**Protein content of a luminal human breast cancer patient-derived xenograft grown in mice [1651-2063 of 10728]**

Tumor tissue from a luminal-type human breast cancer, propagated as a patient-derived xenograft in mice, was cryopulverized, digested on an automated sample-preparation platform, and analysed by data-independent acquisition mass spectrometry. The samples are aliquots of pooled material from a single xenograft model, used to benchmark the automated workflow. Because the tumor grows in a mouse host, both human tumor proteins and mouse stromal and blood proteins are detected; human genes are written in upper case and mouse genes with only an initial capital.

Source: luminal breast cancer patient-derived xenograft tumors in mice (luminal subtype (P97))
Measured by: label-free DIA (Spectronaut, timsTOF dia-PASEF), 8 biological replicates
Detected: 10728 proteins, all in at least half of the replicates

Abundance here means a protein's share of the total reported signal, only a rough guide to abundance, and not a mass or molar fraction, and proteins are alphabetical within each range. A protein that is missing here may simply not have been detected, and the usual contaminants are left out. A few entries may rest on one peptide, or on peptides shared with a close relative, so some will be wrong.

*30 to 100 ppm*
ABCF3 from Homo sapiens; ABI1 from Homo sapiens; ACAD10 from Homo sapiens; Acbd3 from Mus musculus; ACOT7 from Homo sapiens; ACOX1 from Homo sapiens; ACSL1 from Homo sapiens; ADD1 from Homo sapiens; AFG3L2 from Homo sapiens; Agfg1 from Mus musculus; Aldh2 from Mus musculus; Alg5 from Mus musculus.
AP1G1 from Homo sapiens; AP1M2 from Homo sapiens; AP3D1 from Homo sapiens; APOO from Homo sapiens; ARFGAP1 from Homo sapiens; ARFGEF1 from Homo sapiens; Arg1 from Mus musculus; ARHGEF2 from Homo sapiens; ARMC1 from Homo sapiens; ARPC1A from Homo sapiens; Arpc1a from Mus musculus; ARPP19 from Homo sapiens.
ASAH1 from Homo sapiens; ATP5MK from Homo sapiens; ATXN2L from Homo sapiens; B2M from Homo sapiens; BAG3 from Homo sapiens; BAIAP2 from Homo sapiens; Basp1 from Mus musculus; Bcat2 from Mus musculus; BCCIP from Homo sapiens; BCL2L13 from Homo sapiens; BRIX1 from Homo sapiens; BRK1 from Homo sapiens.
C12orf57 from Homo sapiens; C1qb from Mus musculus; C1qc from Mus musculus; C4A from Homo sapiens; CAB39L from Homo sapiens; CAPN1 from Homo sapiens; Capn2 from Mus musculus; Capza2 from Mus musculus; CAPZA2 from Homo sapiens; Cbr2 from Mus musculus; CBR3 from Homo sapiens; CBR4 from Homo sapiens.
CBX5 from Homo sapiens; CCDC22 from Homo sapiens; CCDC47 from Homo sapiens; CCDC6 from Homo sapiens; Cct5 from Mus musculus; CDK11B from Homo sapiens; Cdv3 from Mus musculus; CELF1 from Homo sapiens; Cfh from Mus musculus; CHCHD3 from Homo sapiens; CHORDC1 from Homo sapiens; CHP1 from Homo sapiens.
Clic1 from Mus musculus; Clns1a from Mus musculus; CLPX from Homo sapiens; CLTB from Homo sapiens; CMAS from Homo sapiens; CNN2 from Homo sapiens; CNOT1 from Homo sapiens; COA6 from Homo sapiens; Col7a1 from Mus musculus; COPS8 from Homo sapiens; COQ6 from Homo sapiens; COX17 from Homo sapiens.
Cox5a from Mus musculus; COX6A1 from Homo sapiens; CPT1A from Homo sapiens; CRK from Homo sapiens; CRYAB from Homo sapiens; CRYZ from Homo sapiens; CTBP2 from Homo sapiens; CTNNB1 from Homo sapiens; CTNNBL1 from Homo sapiens; Ctsh from Mus musculus; Cul4b from Mus musculus; CYB5B from Homo sapiens.
DARS2 from Homo sapiens; DDAH2 from Homo sapiens; DDX18 from Homo sapiens; DDX19A from Homo sapiens; DDX23 from Homo sapiens; DDX27 from Homo sapiens; DDX42 from Homo sapiens; DERA from Homo sapiens; DHFR from Homo sapiens; DHTKD1 from Homo sapiens; DLG1 from Homo sapiens; DNAAF5 from Homo sapiens.
DNLZ from Homo sapiens; DNMT1 from Homo sapiens; DNPH1 from Homo sapiens; DPH5 from Homo sapiens; DPM1 from Homo sapiens; DUSP23 from Homo sapiens; DYNC1LI2 from Homo sapiens; EARS2 from Homo sapiens; EBNA1BP2 from Homo sapiens; Eci2 from Mus musculus; EFEMP1 from Homo sapiens; Efhd2 from Mus musculus.
Ehd2 from Mus musculus; EIF2B2 from Homo sapiens; EIF2B3 from Homo sapiens; EMG1 from Homo sapiens; EML2 from Homo sapiens; ENSA from Homo sapiens; Epb41l2 from Mus musculus; EPB41L5 from Homo sapiens; Ephx1 from Mus musculus; Eppk1 from Mus musculus; ERLEC1 from Homo sapiens; ERMP1 from Homo sapiens.
Etfa from Mus musculus; ETHE1 from Homo sapiens; Faf2 from Mus musculus; FAM114A2 from Homo sapiens; FARP1 from Homo sapiens; Fbln1 from Mus musculus; FBXW9 from Homo sapiens; FIP1L1 from Homo sapiens; FKBP5 from Homo sapiens; FKBP9 from Homo sapiens; FLAD1 from Homo sapiens; FSCN1 from Homo sapiens.
FXR1 from Homo sapiens; FXR2 from Homo sapiens; GAA from Homo sapiens; GALE from Homo sapiens; Gale from Mus musculus; Gar1 from Mus musculus; Gart from Mus musculus; Gcn1 from Mus musculus; Gda from Mus musculus; GID8 from Homo sapiens; GIGYF2 from Homo sapiens; GLB1 from Homo sapiens.
GMFB from Homo sapiens; GNL1 from Homo sapiens; GNS from Homo sapiens; GON7 from Homo sapiens; Gorasp2 from Mus musculus; GOSR2 from Homo sapiens; Got2 from Mus musculus; GPATCH2 from Homo sapiens; Gpd1l from Mus musculus; GPD2 from Homo sapiens; GPNMB from Homo sapiens; GPS1 from Homo sapiens.
GPX4 from Homo sapiens; GRHL2 from Homo sapiens; GRSF1 from Homo sapiens; GSR from Homo sapiens; GSTM3 from Homo sapiens; GSTZ1 from Homo sapiens; H1-10 from Homo sapiens; HAT1 from Homo sapiens; HID1 from Homo sapiens; Hkdc1 from Mus musculus; HMGN5 from Homo sapiens; HMOX2 from Homo sapiens.
HOOK2 from Homo sapiens; HPCAL1 from Homo sapiens; HSD17B4 from Homo sapiens; Hsp90aa1 from Mus musculus; Hspa5 from Mus musculus; Hspd1 from Mus musculus; Hspe1 from Mus musculus; IDH3B from Homo sapiens; IFT27 from Homo sapiens; IGF1R from Homo sapiens; IK from Homo sapiens; ILVBL from Homo sapiens.
Inpp5d from Mus musculus; INTS6 from Homo sapiens; Isg15 from Mus musculus; Itih1 from Mus musculus; KPNA2 from Homo sapiens; Lama4 from Mus musculus; LAMB1 from Homo sapiens; LAMTOR1 from Homo sapiens; LAMTOR5 from Homo sapiens; LANCL2 from Homo sapiens; LCMT1 from Homo sapiens; LDHAL6B from Homo sapiens.
Ldhb from Mus musculus; LIMA1 from Homo sapiens; Lmnb2 from Mus musculus; LRRC47 from Homo sapiens; Lrrfip1 from Mus musculus; LRRFIP1 from Homo sapiens; LSM14B from Homo sapiens; Lxn from Mus musculus; MAGED1 from Homo sapiens; MANF from Homo sapiens; MAP1S from Homo sapiens; MAP7 from Homo sapiens.
MAPK1IP1L from Homo sapiens; Mbnl1 from Mus musculus; MCAT from Homo sapiens; METAP1 from Homo sapiens; METTL3 from Homo sapiens; MLEC from Homo sapiens; MMAB from Homo sapiens; MOGS from Homo sapiens; MPI from Homo sapiens; MRPL11 from Homo sapiens; MRPL13 from Homo sapiens; MRPL16 from Homo sapiens.
MRPL19 from Homo sapiens; MRPL23 from Homo sapiens; MRPL24 from Homo sapiens; MRPL4 from Homo sapiens; MRPL46 from Homo sapiens; MRPL47 from Homo sapiens; MRPL9 from Homo sapiens; MRPS28 from Homo sapiens; MRRF from Homo sapiens; MRTO4 from Homo sapiens; MSH2 from Homo sapiens; MTA2 from Homo sapiens.
MTARC1 from Homo sapiens; MYH14 from Homo sapiens; Myl11 from Mus musculus; MYO1B from Homo sapiens; MYOF from Homo sapiens; NAA10 from Homo sapiens; NADK2 from Homo sapiens; NAMPT from Homo sapiens; NAT10 from Homo sapiens; NBN from Homo sapiens; NDRG2 from Homo sapiens; NDRG3 from Homo sapiens.
NDUFA4 from Homo sapiens; NDUFA6 from Homo sapiens; NDUFA7 from Homo sapiens; NDUFA8 from Homo sapiens; NDUFAF6 from Homo sapiens; NDUFB3 from Homo sapiens; NDUFB6 from Homo sapiens; NDUFB9 from Homo sapiens; NDUFS5 from Homo sapiens; Nedd4 from Mus musculus; Ngp from Mus musculus; NHERF2 from Homo sapiens.
NHLRC2 from Homo sapiens; NMNAT1 from Homo sapiens; Npl from Mus musculus; NT5DC1 from Homo sapiens; NUDCD2 from Homo sapiens; NUP155 from Homo sapiens; NUP50 from Homo sapiens; NUP54 from Homo sapiens; NVL from Homo sapiens; NXF1 from Homo sapiens; Ogn from Mus musculus; OXSR1 from Homo sapiens.
P4HA1 from Homo sapiens; PABPC4 from Homo sapiens; PACSIN3 from Homo sapiens; PALLD from Homo sapiens; PC from Homo sapiens; PCYOX1 from Homo sapiens; Pdlim7 from Mus musculus; PDP1 from Homo sapiens; PELP1 from Homo sapiens; PFDN1 from Homo sapiens; PGGT1B from Homo sapiens; Pgm1 from Mus musculus.
Pgm2 from Mus musculus; Phpt1 from Mus musculus; PIP4K2C from Homo sapiens; PITPNA from Homo sapiens; PKN1 from Homo sapiens; Plbd1 from Mus musculus; PLBD1 from Homo sapiens; PLBD2 from Homo sapiens; PLEKHA6 from Homo sapiens; PLP2 from Homo sapiens; Plpbp from Mus musculus; PLS1 from Homo sapiens.
Pltp from Mus musculus; POFUT1 from Homo sapiens; POLDIP2 from Homo sapiens; POLR2C from Homo sapiens; POLR2E from Homo sapiens; PPIF from Homo sapiens; PPM1A from Homo sapiens; PPP1R14B from Homo sapiens; PPP2R5C from Homo sapiens; PPP2R5D from Homo sapiens; Ppt1 from Mus musculus; PRKACA from Homo sapiens.
PRKAR2A from Homo sapiens; PRP4K from Homo sapiens; PRPF6 from Homo sapiens; PRR15 from Homo sapiens; PSAP from Homo sapiens; Psmd9 from Mus musculus; PSMF1 from Homo sapiens; PTPRF from Homo sapiens; PTRHD1 from Homo sapiens; PUM3 from Homo sapiens; QTRT1 from Homo sapiens; RAB11FIP1 from Homo sapiens.
RAB3D from Homo sapiens; RAB3GAP2 from Homo sapiens; RAB8A from Homo sapiens; RAD50 from Homo sapiens; RAE1 from Homo sapiens; RANBP2 from Homo sapiens; RAP1GDS1 from Homo sapiens; RBM17 from Homo sapiens; Rbm3 from Mus musculus; RBM38 from Homo sapiens; RCN2 from Homo sapiens; Rcn3 from Mus musculus.
RDH11 from Homo sapiens; RHEB from Homo sapiens; RIGI from Homo sapiens; RMDN3 from Homo sapiens; RNASET2 from Homo sapiens; Rnh1 from Mus musculus; RPE from Homo sapiens; RPF2 from Homo sapiens; RPL22L1 from Homo sapiens; Safb from Mus musculus; SAFB from Homo sapiens; SAMHD1 from Homo sapiens.
SARDH from Homo sapiens; SCAMP3 from Homo sapiens; SCYL1 from Homo sapiens; SCYL2 from Homo sapiens; SDF4 from Homo sapiens; SEC16A from Homo sapiens; SEPTIN8 from Homo sapiens; Septin8 from Mus musculus; Serpina6 from Mus musculus; Serpinb1c from Mus musculus; Serpinf1 from Mus musculus; Serping1 from Mus musculus.
SETD7 from Homo sapiens; SF3A2 from Homo sapiens; Sfxn3 from Mus musculus; SGPL1 from Homo sapiens; Sh3gl1 from Mus musculus; SKIC2 from Homo sapiens; Skic8 from Mus musculus; SLTM from Homo sapiens; SMARCA4 from Homo sapiens; SMARCC2 from Homo sapiens; SMC1A from Homo sapiens; SMS from Homo sapiens.
SNAP29 from Homo sapiens; SNW1 from Homo sapiens; SNX12 from Homo sapiens; SNX5 from Homo sapiens; Sod3 from Mus musculus; SP100 from Homo sapiens; SPTBN2 from Homo sapiens; SPTLC2 from Homo sapiens; Ssb from Mus musculus; STK26 from Homo sapiens; STRN from Homo sapiens; STX7 from Homo sapiens.
SUCLA2 from Homo sapiens; SUCLG1 from Homo sapiens; SYAP1 from Homo sapiens; SYNJ2BP from Homo sapiens; TAX1BP3 from Homo sapiens; TES from Homo sapiens; Tgm2 from Mus musculus; THOC2 from Homo sapiens; THOC6 from Homo sapiens; THOP1 from Homo sapiens; THRAP3 from Homo sapiens; Tial1 from Mus musculus.
Tom1 from Mus musculus; TOM1 from Homo sapiens; TOMM40 from Homo sapiens; TP53RK from Homo sapiens; Tppp3 from Mus musculus; TRIM3 from Homo sapiens; TRIP12 from Homo sapiens; TRMT112 from Homo sapiens; TRNT1 from Homo sapiens; Trps1 from Mus musculus; Twf1 from Mus musculus; Txn from Mus musculus.
Txn2 from Mus musculus; TXNRD1 from Homo sapiens; UBA6 from Homo sapiens; UBL4A from Homo sapiens; Ubqln2 from Mus musculus; UQCR10 from Homo sapiens; USP10 from Homo sapiens; USP15 from Homo sapiens; VASP from Homo sapiens; Vcl from Mus musculus; VPS13A from Homo sapiens; XPNPEP1 from Homo sapiens.
XPNPEP3 from Homo sapiens; ZC2HC1A from Homo sapiens; ZC3HAV1 from Homo sapiens; ZW10 from Homo sapiens; Zyx from Mus musculus.